# Tmem247 Transmembrane protein 247 in Rattus norvegicus

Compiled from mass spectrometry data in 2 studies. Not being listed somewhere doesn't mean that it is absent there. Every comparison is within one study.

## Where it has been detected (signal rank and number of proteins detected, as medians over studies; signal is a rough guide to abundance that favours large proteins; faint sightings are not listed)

  spermatids — #890 of 4200 (1 study)
  spermatocytes — #1700 of 4300 (1 study)

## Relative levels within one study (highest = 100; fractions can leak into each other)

  testis 100

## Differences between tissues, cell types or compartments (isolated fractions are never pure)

  testis vs kidney — Rattus norvegicus — quantified only in testis (n=4)